## Sus scrofa A0A480WDC3 – T-complex protein 1 subunit gamma

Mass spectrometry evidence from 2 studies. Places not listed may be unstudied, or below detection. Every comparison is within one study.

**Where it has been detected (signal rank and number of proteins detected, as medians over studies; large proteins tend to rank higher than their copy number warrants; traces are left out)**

- small intestine submucosa	rank 380 of 1300 (1 study)
- heart	rank 400 of 1400 (1 study)
- vocal fold	rank 660 of 1600 (1 study)